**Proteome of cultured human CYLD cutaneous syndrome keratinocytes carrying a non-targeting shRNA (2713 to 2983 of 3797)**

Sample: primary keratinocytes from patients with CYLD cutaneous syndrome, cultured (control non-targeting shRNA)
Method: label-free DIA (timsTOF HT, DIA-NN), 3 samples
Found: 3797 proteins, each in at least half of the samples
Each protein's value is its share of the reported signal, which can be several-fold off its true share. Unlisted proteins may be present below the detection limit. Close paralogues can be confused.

ARHGEF7 (Rho guanine nucleotide exchange factor 7): 27 ppm; PPP4R2 (Serine/threonine-protein phosphatase 4 regulatory subunit 2): 27 ppm; LRRC41 (Leucine-rich repeat-containing protein 41): 27 ppm; GATAD2A (Transcriptional repressor p66-alpha): 27 ppm; GRAMD2B (GRAM domain-containing protein 2B): 27 ppm; EIF3F (Eukaryotic translation initiation factor 3 subunit F): 27 ppm; GIT1 (ARF GTPase-activating protein GIT1): 27 ppm; GNL2 (Nucleolar GTP-binding protein 2): 27 ppm; GUK1 (Guanylate kinase): 27 ppm; KYNU (Kynureninase): 27 ppm; DAP3 (Small ribosomal subunit protein mS29): 27 ppm; NME3 (Nucleoside diphosphate kinase 3): 27 ppm; CHERP (Calcium homeostasis endoplasmic reticulum protein): 27 ppm; SMARCC2 (SWI/SNF complex subunit SMARCC2): 27 ppm; ACAD8 (Isobutyryl-CoA dehydrogenase, mitochondrial): 27 ppm; TPD52 (Tumor protein D52): 27 ppm; GAS6 (Growth arrest-specific protein 6): 27 ppm; H6PD (GDH/6PGL endoplasmic bifunctional protein): 27 ppm.
TBK1 (Serine/threonine-protein kinase TBK1): 27 ppm; PRKCI (Protein kinase C iota type): 27 ppm; KDM1A (Lysine-specific histone demethylase 1A): 27 ppm; MRTFA (Myocardin-related transcription factor A): 27 ppm; PPP1R14C (Protein phosphatase 1 regulatory subunit 14C): 27 ppm; ZW10 (Centromere/kinetochore protein zw10 homolog): 27 ppm; SMPDL3B (Acid sphingomyelinase-like phosphodiesterase 3b): 27 ppm; POLR2E (DNA-directed RNA polymerases I, II, and III subunit RPABC1): 27 ppm; PYCR3 (Pyrroline-5-carboxylate reductase 3): 27 ppm; STON2 (Stonin-2): 27 ppm; DFFA (DNA fragmentation factor subunit alpha): 27 ppm; TUFT1 (Tuftelin): 27 ppm; OPA3 (Optic atrophy 3 protein): 27 ppm; SMC2 (Structural maintenance of chromosomes protein 2): 27 ppm; PPP1R11 (E3 ubiquitin-protein ligase PPP1R11): 27 ppm; NPC1 (NPC intracellular cholesterol transporter 1): 27 ppm; ACSF3 (Malonate--CoA ligase ACSF3, mitochondrial): 27 ppm; MAD1L1 (Mitotic spindle assembly checkpoint protein MAD1): 27 ppm.
CLTB (Clathrin light chain B): 27 ppm; AIMP2 (Aminoacyl tRNA synthase complex-interacting multifunctional protein 2): 27 ppm; UBXN6 (UBX domain-containing protein 6): 27 ppm; EIF2B2 (Translation initiation factor eIF2B subunit beta): 27 ppm; STAP2 (Signal-transducing adaptor protein 2): 27 ppm; NOC2L (Nucleolar complex protein 2 homolog): 27 ppm; RSL24D1 (Probable ribosome biogenesis protein RLP24): 26 ppm; IRGQ (Immunity-related GTPase family Q protein): 26 ppm; GPT2 (Alanine aminotransferase 2): 26 ppm; PALM (Paralemmin-1): 26 ppm; ARHGEF10 (Rho guanine nucleotide exchange factor 10): 26 ppm; GPR107 (Protein GPR107): 26 ppm; CUL4A (Cullin-4A): 26 ppm; WDR81 (WD repeat-containing protein 81): 26 ppm; SAMD4A (Protein Smaug homolog 1): 26 ppm; AKAP8L (A-kinase anchor protein 8-like): 26 ppm; TRIM16 (Tripartite motif-containing protein 16): 26 ppm; PYCR2 (Pyrroline-5-carboxylate reductase 2): 26 ppm.
SEPHS1 (Selenide, water dikinase 1): 26 ppm; GOSR2 (Golgi SNAP receptor complex member 2): 26 ppm; SYTL1 (Synaptotagmin-like protein 1): 26 ppm; USP54 (Ubiquitin carboxyl-terminal hydrolase 54): 26 ppm; NOP10 (H/ACA ribonucleoprotein complex subunit 3): 26 ppm; ARMC1 (Armadillo repeat-containing protein 1): 26 ppm; DNAJC1 (DnaJ homolog subfamily C member 1): 26 ppm; SLC27A1 (Long-chain fatty acid transport protein 1): 26 ppm; GPHN (Gephyrin): 26 ppm; SRGAP2 (SLIT-ROBO Rho GTPase-activating protein 2): 26 ppm; PBDC1 (Protein PBDC1): 26 ppm; PARN (Poly(A)-specific ribonuclease PARN): 26 ppm; CAMK2G (Calcium/calmodulin-dependent protein kinase type II subunit gamma): 26 ppm; EXD2 (Exonuclease 3'-5' domain-containing protein 2): 26 ppm; MMUT (Methylmalonyl-CoA mutase, mitochondrial): 26 ppm; NMD3 (60S ribosomal export protein NMD3): 26 ppm; RBM17 (Splicing factor 45): 26 ppm; TATDN1 (Deoxyribonuclease TATDN1): 26 ppm.
OTULIN (Ubiquitin thioesterase otulin): 26 ppm; CASP7 (Caspase-7): 26 ppm; MSH2 (DNA mismatch repair protein Msh2): 26 ppm; AARS2 (Alanine--tRNA ligase, mitochondrial): 26 ppm; MRPS23 (Small ribosomal subunit protein mS23): 26 ppm; FOSL2 (Fos-related antigen 2): 26 ppm; NEDD1 (Protein NEDD1): 26 ppm; GRWD1 (Glutamate-rich WD repeat-containing protein 1): 26 ppm; ZPR1 (Zinc finger protein ZPR1): 26 ppm; SCAMP1 (Secretory carrier-associated membrane protein 1): 26 ppm; SLC39A14 (Metal cation symporter ZIP14): 26 ppm; ABCF3 (ATP-binding cassette sub-family F member 3): 26 ppm; PPT1 (Palmitoyl-protein thioesterase 1): 26 ppm; AHCTF1 (Protein ELYS): 26 ppm; ABCB7 (Iron-sulfur clusters transporter ABCB7, mitochondrial): 26 ppm; ARL1 (ADP-ribosylation factor-like protein 1): 26 ppm; HACL1 (2-hydroxyacyl-CoA lyase 1): 26 ppm; APOOL (MICOS complex subunit MIC27): 26 ppm.
MPRIP (Myosin phosphatase Rho-interacting protein): 26 ppm; SLC4A7 (Sodium bicarbonate cotransporter 3): 26 ppm; EIF4G3 (Eukaryotic translation initiation factor 4 gamma 3): 26 ppm; RP2 (Protein XRP2): 26 ppm; ATG9A (Autophagy-related protein 9A): 26 ppm; DCAF13 (DDB1- and CUL4-associated factor 13): 26 ppm; DCAF5 (DDB1- and CUL4-associated factor 5): 25 ppm; MRPL34 (Large ribosomal subunit protein bL34m): 25 ppm; GGCX (Vitamin K-dependent gamma-carboxylase): 25 ppm; XPO5 (Exportin-5): 25 ppm; NUDCD3 (NudC domain-containing protein 3): 25 ppm; UBE3A (Ubiquitin-protein ligase E3A): 25 ppm; CHMP4A (Charged multivesicular body protein 4a): 25 ppm; TUBGCP2 (Gamma-tubulin complex component 2): 25 ppm; ESRP2 (Epithelial splicing regulatory protein 2): 25 ppm; PPP1R21 (Protein phosphatase 1 regulatory subunit 21): 25 ppm; LPCAT1 (Lysophosphatidylcholine acyltransferase 1): 25 ppm; MAPKAPK2 (MAP kinase-activated protein kinase 2): 25 ppm.
KRT77 (Keratin, type II cytoskeletal 1b): 25 ppm; LRATD2 (Protein LRATD2): 25 ppm; CTNNBL1 (Beta-catenin-like protein 1): 25 ppm; RHOT1 (Mitochondrial Rho GTPase 1): 25 ppm; TBC1D9B (TBC1 domain family member 9B): 25 ppm; H2BC13 (Histone H2B type 1-L): 25 ppm; PAPSS2 (Bifunctional 3'-phosphoadenosine 5'-phosphosulfate synthase 2): 25 ppm; RFC4 (Replication factor C subunit 4): 25 ppm; ARK2N (Protein ARK2N): 25 ppm; IDI1 (Isopentenyl-diphosphate Delta-isomerase 1): 25 ppm; KANK4 (KN motif and ankyrin repeat domain-containing protein 4): 25 ppm; YME1L1 (ATP-dependent zinc metalloprotease YME1L1): 25 ppm; MFF (Mitochondrial fission factor): 25 ppm; PSTPIP2 (Proline-serine-threonine phosphatase-interacting protein 2): 25 ppm; CYB5A (Cytochrome b5): 25 ppm; TNPO3 (Transportin-3): 25 ppm; PARD6G (Partitioning defective 6 homolog gamma): 25 ppm; CDKN2AIP (CDKN2A-interacting protein): 25 ppm.
MRPL4 (Large ribosomal subunit protein uL4m): 25 ppm; QNG1 (Queuosine 5'-phosphate N-glycosylase/hydrolase): 25 ppm; FMR1 (Fragile X messenger ribonucleoprotein 1): 25 ppm; LIMD1 (LIM domain-containing protein 1): 25 ppm; VPS53 (Vacuolar protein sorting-associated protein 53 homolog): 25 ppm; MTR (Methionine synthase): 25 ppm; GLG1 (Golgi apparatus protein 1): 25 ppm; TRUB1 (Pseudouridylate synthase TRUB1): 25 ppm; SDAD1 (Protein SDA1 homolog): 25 ppm; ANKHD1 (Ankyrin repeat and KH domain-containing protein 1): 25 ppm; SNX18 (Sorting nexin-18): 24 ppm; MCC (Colorectal mutant cancer protein): 24 ppm; KIDINS220 (Kinase D-interacting substrate of 220 kDa): 24 ppm; VWA5A (von Willebrand factor A domain-containing protein 5A): 24 ppm; RWDD1 (RWD domain-containing protein 1): 24 ppm; IGBP1 (Immunoglobulin-binding protein 1): 24 ppm; GATAD2B (Transcriptional repressor p66-beta): 24 ppm; RIGI (Antiviral innate immune response receptor RIG-I): 24 ppm.
PAF1 (RNA polymerase II-associated factor 1 homolog): 24 ppm; OTUD4 (OTU domain-containing protein 4): 24 ppm; HARS2 (Histidine--tRNA ligase, mitochondrial): 24 ppm; LAMA3 (Laminin subunit alpha-3): 24 ppm; LACTB2 (Endoribonuclease LACTB2): 24 ppm; NISCH (Nischarin): 24 ppm; PPWD1 (Peptidylprolyl isomerase domain and WD repeat-containing protein 1): 24 ppm; SIN3A (Paired amphipathic helix protein Sin3a): 24 ppm; FNTB (Protein farnesyltransferase subunit beta): 24 ppm; NMRAL1 (NmrA-like family domain-containing protein 1): 24 ppm; MSH3 (DNA mismatch repair protein Msh3): 24 ppm; MIA2 (Melanoma inhibitory activity protein 2): 24 ppm; ARL8A (ADP-ribosylation factor-like protein 8A): 24 ppm; PKP4 (Plakophilin-4): 24 ppm; GOSR1 (Golgi SNAP receptor complex member 1): 24 ppm; IRF2BPL (Probable E3 ubiquitin-protein ligase IRF2BPL): 24 ppm; USP8 (Ubiquitin carboxyl-terminal hydrolase 8): 24 ppm; NHLRC2 (NHL repeat-containing protein 2): 24 ppm.
NT5DC2 (5'-nucleotidase domain-containing protein 2): 24 ppm; IVNS1ABP (Influenza virus NS1A-binding protein): 24 ppm; CCDC25 (Coiled-coil domain-containing protein 25): 24 ppm; S100A14 (Protein S100-A14): 24 ppm; TMEM214 (Transmembrane protein 214): 24 ppm; STK3 (Serine/threonine-protein kinase 3): 24 ppm; PPIL4 (Peptidyl-prolyl cis-trans isomerase-like 4): 24 ppm; GALNS (N-acetylgalactosamine-6-sulfatase): 24 ppm; ERLEC1 (Endoplasmic reticulum lectin 1): 24 ppm; WDR36 (WD repeat-containing protein 36): 24 ppm; MPHOSPH10 (U3 small nucleolar ribonucleoprotein protein MPP10): 24 ppm; TRMT1 (tRNA (guanine(26)-N(2))-dimethyltransferase): 24 ppm; NDUFB10 (NADH dehydrogenase [ubiquinone] 1 beta subcomplex subunit 10): 24 ppm; BICD2 (Protein bicaudal D homolog 2): 24 ppm; NINJ1 (Ninjurin-1): 24 ppm; SHROOM3 (Protein Shroom3): 24 ppm; FIP1L1 (Pre-mRNA 3'-end-processing factor FIP1): 24 ppm; MAP3K7 (Mitogen-activated protein kinase kinase kinase 7): 23 ppm.
HEATR1 (HEAT repeat-containing protein 1): 23 ppm; ELMO2 (Engulfment and cell motility protein 2): 23 ppm; DDX50 (ATP-dependent RNA helicase DDX50): 23 ppm; NELFB (Negative elongation factor B): 23 ppm; NKRF (NF-kappa-B-repressing factor): 23 ppm; RSRC2 (Arginine/serine-rich coiled-coil protein 2): 23 ppm; MRPL23 (Large ribosomal subunit protein uL23m): 23 ppm; TIMM29 (Mitochondrial import inner membrane translocase subunit Tim29): 23 ppm; PPIL3 (Peptidyl-prolyl cis-trans isomerase-like 3): 23 ppm; MRTO4 (mRNA turnover protein 4 homolog): 23 ppm; CSNK2B (Casein kinase II subunit beta): 23 ppm, found in 2 of 3; RBM42 (RNA-binding protein 42): 23 ppm; SEC61G (Protein transport protein Sec61 subunit gamma): 23 ppm; DNAJC2 (DnaJ homolog subfamily C member 2): 23 ppm; PGGT1B (Geranylgeranyl transferase type-1 subunit beta): 23 ppm; TUT7 (Terminal uridylyltransferase 7): 23 ppm; MYO9B (Unconventional myosin-IXb): 23 ppm; ALG2 (Alpha-1,3/1,6-mannosyltransferase ALG2): 23 ppm.
NAGLU (Alpha-N-acetylglucosaminidase): 23 ppm; PDCD5 (Programmed cell death protein 5): 23 ppm; NFKB1 (Nuclear factor NF-kappa-B p105 subunit): 23 ppm; ELOB (Elongin-B): 23 ppm; CDK5 (Cyclin-dependent kinase 5): 23 ppm; TBC1D15 (TBC1 domain family member 15): 23 ppm; OS9 (Protein OS-9): 23 ppm; DIS3 (Exosome complex exonuclease RRP44): 23 ppm; QRICH1 (Transcriptional regulator QRICH1): 23 ppm; OTUD6B (Deubiquitinase OTUD6B): 23 ppm; GLYR1 (Cytokine-like nuclear factor N-PAC): 23 ppm; PCID2 (PCI domain-containing protein 2): 23 ppm; NME7 (Nucleoside diphosphate kinase homolog 7): 23 ppm; UTP18 (U3 small nucleolar RNA-associated protein 18 homolog): 23 ppm; SP100 (Nuclear autoantigen Sp-100): 23 ppm; RARS2 (Probable arginine--tRNA ligase, mitochondrial): 23 ppm; RBM7 (RNA-binding protein 7): 23 ppm; PPOX (Protoporphyrinogen oxidase): 23 ppm.
DEGS1 (Sphingolipid delta(4)-desaturase DES1): 23 ppm; OSBPL3 (Oxysterol-binding protein-related protein 3): 23 ppm; SEH1L (Nucleoporin SEH1): 23 ppm; MROH1 (Maestro heat-like repeat-containing protein family member 1): 23 ppm; CYBC1 (Cytochrome b-245 chaperone 1): 22 ppm; NDUFA8 (NADH dehydrogenase [ubiquinone] 1 alpha subcomplex subunit 8): 22 ppm; PPHLN1 (Periphilin-1): 22 ppm; GALNT3 (Polypeptide N-acetylgalactosaminyltransferase 3): 22 ppm; COX5A (Cytochrome c oxidase subunit 5A, mitochondrial): 22 ppm; COPS7B (COP9 signalosome complex subunit 7b): 22 ppm; NUBPL (Iron-sulfur cluster transfer protein NUBPL): 22 ppm; MRPL46 (Large ribosomal subunit protein mL46): 22 ppm; FAM120B (Constitutive coactivator of peroxisome proliferator-activated receptor gamma): 22 ppm; PPAN (Suppressor of SWI4 1 homolog): 22 ppm; SMARCD2 (SWI/SNF-related matrix-associated actin-dependent regulator of chromatin subfamily D member 2): 22 ppm; UFSP2 (Ufm1-specific protease 2): 22 ppm; SPR (Sepiapterin reductase): 22 ppm; ARSA (Arylsulfatase A): 22 ppm.
NBAS (NBAS subunit of NRZ tethering complex): 22 ppm; EPM2AIP1 (EPM2A-interacting protein 1): 22 ppm; PIGK (GPI-anchor transamidase): 22 ppm; MRPL44 (Large ribosomal subunit protein mL44): 22 ppm; METTL14 (N(6)-adenosine-methyltransferase non-catalytic subunit METTL14): 22 ppm; MAP3K20 (Mitogen-activated protein kinase kinase kinase 20): 22 ppm; SLC12A7 (Solute carrier family 12 member 7): 22 ppm; ACAP2 (Arf-GAP with coiled-coil, ANK repeat and PH domain-containing protein 2): 22 ppm; PNPLA8 (Calcium-independent phospholipase A2-gamma): 22 ppm; KIFBP (KIF-binding protein): 22 ppm; EIF2AK4 (eIF-2-alpha kinase GCN2): 22 ppm; TRNT1 (CCA tRNA nucleotidyltransferase 1, mitochondrial): 22 ppm; XAB2 (Pre-mRNA-splicing factor SYF1): 22 ppm; PWP1 (Periodic tryptophan protein 1 homolog): 22 ppm; PSIP1 (PC4 and SFRS1-interacting protein): 22 ppm; ABLIM1 (Actin-binding LIM protein 1): 22 ppm; POLR1A (DNA-directed RNA polymerase I subunit RPA1): 22 ppm; GAN (Gigaxonin): 22 ppm.
TBL3 (Transducin beta-like protein 3): 22 ppm; RRP15 (RRP15-like protein): 22 ppm; UCK2 (Uridine-cytidine kinase 2): 22 ppm; ABHD16A (Phosphatidylserine lipase ABHD16A): 22 ppm; TMEM40 (Transmembrane protein 40): 22 ppm; CNPY2 (Protein canopy homolog 2): 22 ppm; COL7A1 (Collagen alpha-1(VII) chain): 22 ppm; GOLGA3 (Golgin subfamily A member 3): 22 ppm; NCBP2 (Nuclear cap-binding protein subunit 2): 22 ppm; PNO1 (RNA-binding protein PNO1): 22 ppm; WDR46 (WD repeat-containing protein 46): 22 ppm; NFASC (Neurofascin): 21 ppm; FTO (Alpha-ketoglutarate-dependent dioxygenase FTO): 21 ppm; TAX1BP3 (Tax1-binding protein 3): 21 ppm; USP4 (Ubiquitin carboxyl-terminal hydrolase 4): 21 ppm; PXDN (Peroxidasin homolog): 21 ppm; ADO (2-aminoethanethiol dioxygenase): 21 ppm; CMTM4 (CKLF-like MARVEL transmembrane domain-containing protein 4): 21 ppm.
PUS7 (Pseudouridylate synthase 7 homolog): 21 ppm.